## Rattus norvegicus Rnf31 (RBR-type E3 ubiquitin transferase) [E9PU29]

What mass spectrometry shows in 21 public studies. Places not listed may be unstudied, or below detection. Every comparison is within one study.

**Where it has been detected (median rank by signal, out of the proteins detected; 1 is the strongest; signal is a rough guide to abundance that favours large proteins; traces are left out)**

- NR8383 cells [no. 1900 of 6000 (1 study)]
- neurointermediate lobe of pituitary [no. 3100 of 7400 (2 studies, 2900 to 3400)]
- spinal cord [no. 3100 of 6700 (2 studies, 2700 to 3500)]
- left atrium [no. 2900 of 5600 (1 study)]
- left ventricle [no. 3000 of 5400 (1 study)]
- right ventricle [no. 3000 of 5300 (1 study)]
- right atrium [no. 3200 of 5700 (1 study)]
- nucleus accumbens [no. 3200 of 5900 (2 studies, 2100 to 4400)]
- hippocampus [no. 4200 of 8500 (2 studies, 3600 to 4700)]
- heart [no. 3700 of 6500 (2 studies, 3300 to 4100)]
- cultured neuronal cells [no. 3600 of 6300 (1 study)]
- brain [no. 3600 of 5700 (2 studies, 2200 to 5000)]
- frontal cortex [no. 3800 of 5800 (2 studies, 3100 to 4500)]
- heart primordium [no. 4700 of 7200 (1 study)]
- INS-1E cells [no. 6000 of 10000 (1 study)]

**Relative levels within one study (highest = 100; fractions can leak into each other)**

- fractions of INS-1E cells: cytoplasm 100, whole 37, nucleus 16, membranes 16

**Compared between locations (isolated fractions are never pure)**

- Rattus norvegicus INS-1E cells | cytoplasm vs total lysate | 1.9x higher (n=3)

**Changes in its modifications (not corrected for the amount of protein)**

- S431 phosphorylation (E9PU29): kidney of Wistar rats | cyclosporine A (3 days) vs saline vehicle | 1.4x higher (n=4)
- S431 phosphorylation (E9PU29): kidney of Wistar rats | cyclosporine A (3 weeks) vs saline vehicle | 1.3x higher (n=4)
- S447 phosphorylation (E9PU29): differentiated rat L6 myotubes | aripiprazole vs untreated | quantified only in aripiprazole (n=4)